## RH52220p (Dmel\CG6299) in Drosophila melanogaster

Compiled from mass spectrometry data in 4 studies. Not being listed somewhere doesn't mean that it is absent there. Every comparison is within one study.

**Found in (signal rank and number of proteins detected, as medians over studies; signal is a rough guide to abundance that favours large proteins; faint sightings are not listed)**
  midgut [no. 1100 of 2400 (1 study)]
  prepupa [no. 2300 of 6900 (1 study)]
  larva [no. 2900 of 5100 (2 studies, 2400 to 3300)]
  testis [no. 3500 of 5700 (1 study)]